**Protein content of rat heart after four weeks of vehicle treatment (1 to 353 of 2120)**

Rat hearts were collected after four weeks of dosing with the vehicle used for the cyclooxygenase-2 inhibitor rofecoxib, so they serve as the untreated reference for that drug. The tissue was lysed in urea, digested with trypsin and measured by label-free mass spectrometry. Rofecoxib is studied here as a drug whose harm to the heart appears mainly when another condition, such as ischaemia, is present.

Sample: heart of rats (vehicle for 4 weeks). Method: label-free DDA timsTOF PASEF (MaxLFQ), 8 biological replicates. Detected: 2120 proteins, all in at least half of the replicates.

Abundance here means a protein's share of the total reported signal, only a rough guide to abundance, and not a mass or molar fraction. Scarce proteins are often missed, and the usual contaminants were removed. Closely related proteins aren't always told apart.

| Rank | Gene | Share (%) |
| --- | --- | --- |
| 1 | Actc1 | 3.6 |
| 2 | Myh6 | 2.5 |
| 3 | Atp5f1b | 2.2 |
| 4 | Tpm4 | 1.8 |
| 5 | Myl3 | 1.8 |
| 6 | Acta1 | 1.8 |
| 7 | Myl2 | 1.6 |
| 8 | Cox4i1 | 1.3 |
| 9 | Uqcrb | 1.3 |
| 10 | Fabp3 | 1.2 |
| 11 | Tpm1 | 1.2 |
| 12 | Mdh2 | 1.1 |
| 13 | Idh2 | 1.1 |
| 14 | Cox6c2 | 1.1 |
| 15 | Ldhb | 1 |
| 16 | Atp5f1a | 0.93 |
| 17 | Uqcrc1 | 0.87 |
| 18 | Acaa2 | 0.8 |
| 19 | Atp5pb | 0.75 |
| 20 | Tnni3 | 0.73 |
| 21 | Mb | 0.68 |
| 22 | Lgals1 | 0.67 |
| 23 | Atp2a2 | 0.64 |
| 24 | Ckmt2 | 0.59 |
| 25 | Cox5b | 0.59 |
| 26 | Mdh1 | 0.59 |
| 27 | P56571 | 0.57 |
| 28 | Echs1 | 0.57 |
| 29 | Ndufa8 | 0.56 |
| 30 | Cryab | 0.56 |
| 31 | Aldoa | 0.54 |
| 32 | Aco2 | 0.51 |
| 33 | Cox5a | 0.49 |
| 34 | Csrp3 | 0.48 |
| 35 | Slc25a4 | 0.48 |
| 36 | Actn2 | 0.48 |
| 37 | Tnnt2 | 0.47 |
| 38 | Acadl | 0.47 |
| 39 | Mybpc3 | 0.47 |
| 40 | Actb | 0.46 |
| 41 | Pdhb | 0.46 |
| 42 | Ldha | 0.46 |
| 43 | Dld | 0.46 |
| 44 | Des | 0.44 |
| 45 | Tpm3 | 0.44 |
| 46 | Sdha | 0.41 |
| 47 | Ndufb8 | 0.41 |
| 48 | AABR07070043.1 | 0.4 |
| 49 | AABR07030729.1 | 0.39 |
| 50 | Pgk1 | 0.38 |
| 51 | Uqcrc2 | 0.37 |
| 52 | Ttn | 0.35 |
| 53 | Prdx1 | 0.35 |
| 54 | Mt-co2 | 0.34 |
| 55 | Atp5f1c | 0.34 |
| 56 | Acat1 | 0.34 |
| 57 | Pdha1 | 0.34 |
| 58 | Eno1 | 0.33 |
| 59 | Pgam2 | 0.33 |
| 60 | Ckm | 0.33 |
| 61 | H4c2 | 0.32 |
| 62 | Ndufv1 | 0.32 |
| 63 | Hspa8 | 0.32 |
| 64 | Acadvl | 0.32 |
| 65 | Atp5pd | 0.31 |
| 66 | Fhl2 | 0.29 |
| 67 | Etfa | 0.29 |
| 68 | Cycs | 0.28 |
| 69 | Tpi1 | 0.28 |
| 70 | Myom2 | 0.28 |
| 71 | Hadhb | 0.28 |
| 72 | Cox6a1 | 0.27 |
| 73 | Q00715 | 0.27 |
| 74 | Nme2 | 0.27 |
| 75 | Ogdh | 0.26 |
| 76 | Atp5pf | 0.26 |
| 77 | AABR07032392.1 | 0.26 |
| 78 | Cttn | 0.25 |
| 79 | Tmsb4x | 0.24 |
| 80 | Ndufs6l1 | 0.24 |
| 81 | Ahsg | 0.23 |
| 82 | Pygm | 0.23 |
| 83 | Cox7a2 | 0.23 |
| 84 | Ndufb10 | 0.22 |
| 85 | Eef2 | 0.22 |
| 86 | Pkm | 0.22 |
| 87 | Maoa | 0.22 |
| 88 | Hspd1 | 0.22 |
| 89 | Hspb6 | 0.22 |
| 90 | Acadm | 0.21 |
| 91 | Oxct1 | 0.21 |
| 92 | Myoz2 | 0.21 |
| 93 | Map1a | 0.21 |
| 94 | Myom1 | 0.21 |
| 95 | Tubb5 | 0.2 |
| 96 | Tuba4a | 0.2 |
| 97 | Tmpo | 0.2 |
| 98 | Ndufa9 | 0.2 |
| 99 | Vcp | 0.2 |
| 100 | Srl | 0.2 |
| 101 | Cisd1 | 0.2 |
| 102 | Etfdh | 0.19 |
| 103 | Crip2 | 0.19 |
| 104 | Nnt | 0.19 |
| 105 | Synpo | 0.18 |
| 106 | Cbr1 | 0.18 |
| 107 | Ndufs1 | 0.17 |
| 108 | Prdx6 | 0.17 |
| 109 | Acot2 | 0.17 |
| 110 | Prdx3 | 0.17 |
| 111 | Ndufa5 | 0.17 |
| 112 | Got2 | 0.17 |
| 113 | Cpt2 | 0.16 |
| 114 | Ywhah | 0.16 |
| 115 | Tufm | 0.16 |
| 116 | Ndufc2 | 0.16 |
| 117 | Hsp90ab1 | 0.16 |
| 118 | Ndufb4 | 0.16 |
| 119 | Ndufa7 | 0.16 |
| 120 | Casq2 | 0.15 |
| 121 | Zzef1 | 0.15 |
| 122 | Aldh6a1 | 0.15 |
| 123 | Calm1 | 0.15 |
| 124 | Ndufv3 | 0.15 |
| 125 | Sdhb | 0.14 |
| 126 | Eci2 | 0.14 |
| 127 | Pfkm | 0.14 |
| 128 | Sucla2 | 0.14 |
| 129 | Ces1c | 0.14 |
| 130 | Capza2 | 0.14 |
| 131 | Ndufa10 | 0.14 |
| 132 | Cavin1 | 0.14 |
| 133 | Acsl1 | 0.14 |
| 134 | Cav3 | 0.14 |
| 135 | Trim72 | 0.13 |
| 136 | Atp5mf | 0.13 |
| 137 | Vdac1 | 0.13 |
| 138 | Fh | 0.13 |
| 139 | Hspa9 | 0.13 |
| 140 | Dlat | 0.13 |
| 141 | Vim | 0.13 |
| 142 | Sod1 | 0.13 |
| 143 | Ndufs7 | 0.12 |
| 144 | Gpi | 0.12 |
| 145 | Ckb | 0.12 |
| 146 | Bcap31 | 0.12 |
| 147 | Pkp2 | 0.12 |
| 148 | Dbi | 0.12 |
| 149 | ENSRNOG00000066942 | 0.12 |
| 150 | Ndufs3 | 0.12 |
| 151 | Hadha | 0.12 |
| 152 | Myh13 | 0.12 |
| 153 | Hibadh | 0.12 |
| 154 | Dync1i2 | 0.11 |
| 155 | Cs | 0.11 |
| 156 | Akr1b1 | 0.11 |
| 157 | Coq9 | 0.11 |
| 158 | Fabp4 | 0.11 |
| 159 | Ak1 | 0.11 |
| 160 | Eef1a2 | 0.11 |
| 161 | Idh3b | 0.11 |
| 162 | Tfrc | 0.11 |
| 163 | Ryr2 | 0.11 |
| 164 | Rpsa | 0.11 |
| 165 | Ppia | 0.11 |
| 166 | Ndufb9 | 0.11 |
| 167 | Gstm2 | 0.11 |
| 168 | Lmna | 0.11 |
| 169 | Sdhc | 0.11 |
| 170 | Uqcrh | 0.11 |
| 171 | Sod2 | 0.11 |
| 172 | Akap6 | 0.1 |
| 173 | Ndufs2 | 0.1 |
| 174 | Immt | 0.1 |
| 175 | Myh4 | 0.1 |
| 176 | Sarnp | 0.1 |
| 177 | Acad10 | 0.1 |
| 178 | Obscn | 0.098 |
| 179 | Ywhae | 0.098 |
| 180 | Hnrnpa2b1 | 0.097 |
| 181 | Mtx2 | 0.094 |
| 182 | Cpt1b | 0.094 |
| 183 | Uqcrfs1 | 0.094 |
| 184 | Grpel1 | 0.094 |
| 185 | Prdx5 | 0.094 |
| 186 | Pygb | 0.093 |
| 187 | Ndufab1 | 0.092 |
| 188 | Etfb | 0.092 |
| 189 | H1f2 | 0.092 |
| 190 | Hspb1 | 0.092 |
| 191 | Ndufb3 | 0.091 |
| 192 | Anxa6 | 0.091 |
| 193 | Myh3 | 0.091 |
| 194 | Gstm6l | 0.091 |
| 195 | Idh3g | 0.091 |
| 196 | Ndufs4 | 0.09 |
| 197 | Mccc2 | 0.09 |
| 198 | Atp5po | 0.089 |
| 199 | Cfl2 | 0.088 |
| 200 | Dsp | 0.088 |
| 201 | Ivd | 0.088 |
| 202 | Prdx2 | 0.087 |
| 203 | Hspa5 | 0.087 |
| 204 | Gpx1 | 0.086 |
| 205 | Ndufb6 | 0.085 |
| 206 | Pgam1 | 0.085 |
| 207 | Ndufb7 | 0.085 |
| 208 | Sptbn1 | 0.085 |
| 209 | Pptc7 | 0.085 |
| 210 | Ndufa11 | 0.084 |
| 211 | Ywhag | 0.084 |
| 212 | Ech1 | 0.083 |
| 213 | Ndufs8 | 0.081 |
| 214 | Hsd17b10 | 0.081 |
| 215 | Cox6a2 | 0.079 |
| 216 | Hba1 | 0.078 |
| 217 | Ndufs5 | 0.078 |
| 218 | Tf | 0.078 |
| 219 | Gnb2 | 0.077 |
| 220 | Slc25a11 | 0.077 |
| 221 | Pdhx | 0.076 |
| 222 | Tmod1 | 0.076 |
| 223 | Eif5a | 0.075 |
| 224 | Ndufa4 | 0.075 |
| 225 | Vdac2 | 0.074 |
| 226 | Clic4 | 0.074 |
| 227 | C1qbp | 0.074 |
| 228 | Idh3a | 0.073 |
| 229 | Atp1a1 | 0.07 |
| 230 | Crat | 0.069 |
| 231 | Slc25a20 | 0.069 |
| 232 | Atp5mk | 0.069 |
| 233 | Pccb | 0.069 |
| 234 | Ndufa6 | 0.069 |
| 235 | Hrc | 0.068 |
| 236 | Speg | 0.068 |
| 237 | Mug1 | 0.066 |
| 238 | Cav1 | 0.066 |
| 239 | Pebp1 | 0.066 |
| 240 | Cox7c | 0.065 |
| 241 | Eno2 | 0.065 |
| 242 | Bag3 | 0.065 |
| 243 | Esd | 0.065 |
| 244 | Q6LED0 | 0.065 |
| 245 | Cfl1 | 0.065 |
| 246 | Suclg1 | 0.065 |
| 247 | Ppp2r1a | 0.064 |
| 248 | Sptan1 | 0.064 |
| 249 | Rack1 | 0.064 |
| 250 | Wdr1 | 0.063 |
| 251 | Cd36 | 0.063 |
| 252 | Ehd2 | 0.063 |
| 253 | Hspe1 | 0.063 |
| 254 | Lum | 0.062 |
| 255 | Suclg2 | 0.062 |
| 256 | Aprt | 0.062 |
| 257 | Atp5me | 0.062 |
| 258 | Actbl2 | 0.062 |
| 259 | Chchd3 | 0.061 |
| 260 | Arhgdia | 0.061 |
| 261 | Lamc1 | 0.061 |
| 262 | Actn1 | 0.06 |
| 263 | Macrod1 | 0.06 |
| 264 | Coro1c | 0.059 |
| 265 | Nipsnap2 | 0.059 |
| 266 | Fam162a | 0.059 |
| 267 | Hk1 | 0.058 |
| 268 | Bckdha | 0.058 |
| 269 | Sdhaf2 | 0.058 |
| 270 | Acsf2 | 0.058 |
| 271 | Serpinh1 | 0.057 |
| 272 | Phb2 | 0.057 |
| 273 | Ndufv2 | 0.056 |
| 274 | Anxa2 | 0.056 |
| 275 | Ehd1 | 0.056 |
| 276 | Uba1 | 0.055 |
| 277 | Col6a1 | 0.055 |
| 278 | Ablim1 | 0.055 |
| 279 | Fbn1 | 0.055 |
| 280 | Hsp90aa1 | 0.055 |
| 281 | Ndrg2 | 0.054 |
| 282 | Acads | 0.054 |
| 283 | Atp1b1 | 0.053 |
| 284 | Adss1 | 0.053 |
| 285 | Hsdl2 | 0.053 |
| 286 | Lamb1 | 0.053 |
| 287 | Marcks | 0.053 |
| 288 | Atp5mg | 0.052 |
| 289 | Ahnak | 0.051 |
| 290 | Lmnb1 | 0.051 |
| 291 | Hpx | 0.051 |
| 292 | Vcl | 0.051 |
| 293 | Pgm1 | 0.051 |
| 294 | Pcca | 0.051 |
| 295 | Tgfb1i1 | 0.05 |
| 296 | Pdk2 | 0.05 |
| 297 | Dmd | 0.05 |
| 298 | Gstk1 | 0.05 |
| 299 | Sorbs1 | 0.05 |
| 300 | Pcmt1 | 0.05 |
| 301 | Ppm1a | 0.05 |
| 302 | Ywhaz | 0.049 |
| 303 | Col6a3 | 0.049 |
| 304 | Ndufs6l1 | 0.049 |
| 305 | Timm9 | 0.049 |
| 306 | Hspg2 | 0.049 |
| 307 | Got1 | 0.048 |
| 308 | Gpd1 | 0.048 |
| 309 | Acad9 | 0.048 |
| 310 | Cavin2 | 0.048 |
| 311 | Ak2 | 0.048 |
| 312 | Mrps36 | 0.047 |
| 313 | Uchl3 | 0.047 |
| 314 | Letm1 | 0.047 |
| 315 | Rpl11 | 0.047 |
| 316 | Mcee | 0.047 |
| 317 | Lrpprc | 0.047 |
| 318 | Smpx | 0.047 |
| 319 | Ppa2 | 0.047 |
| 320 | Agl | 0.046 |
| 321 | Ptma | 0.046 |
| 322 | Cmbl | 0.046 |
| 323 | Mpc2 | 0.046 |
| 324 | Nebl | 0.046 |
| 325 | Ctps1 | 0.046 |
| 326 | Jup | 0.046 |
| 327 | Aldh5a1 | 0.045 |
| 328 | Atic | 0.045 |
| 329 | Septin11 | 0.045 |
| 330 | Abcd3 | 0.045 |
| 331 | Dync1h1 | 0.045 |
| 332 | Serpina3k | 0.045 |
| 333 | Prph | 0.044 |
| 334 | Ripor1 | 0.044 |
| 335 | Gsto1 | 0.044 |
| 336 | Ndufa13-ps1 | 0.044 |
| 337 | Gstm7 | 0.044 |
| 338 | Rtn4 | 0.043 |
| 339 | Naca | 0.043 |
| 340 | Mtch2 | 0.043 |
| 341 | Bcat2 | 0.042 |
| 342 | Flnc | 0.042 |
| 343 | Stard7 | 0.041 |
| 344 | Lama2 | 0.041 |
| 345 | Sh3bgr | 0.041 |
| 346 | Dhrs4 | 0.041 |
| 347 | Pdia3 | 0.041 |
| 348 | Myl9 | 0.041 |
| 349 | Nid1 | 0.041 |
| 350 | Map4 | 0.041 |
| 351 | Gnb1 | 0.041 |
| 352 | Prkar1a | 0.041 |
| 353 | Ppp1cb | 0.041 |

Contractile proteins (cardiac actin, myosin-6, ventricular myosin light chains, tropomyosin, troponins) and mitochondrial enzymes of oxidative phosphorylation, the citric acid cycle and fatty acid oxidation fill the top ranks, as expected for heart muscle that runs on oxidative metabolism. Skeletal alpha-actin shares most of its peptides with cardiac actin, so its high rank may partly reflect cardiac actin. Values are each protein's share of the summed protein intensity, not absolute amounts.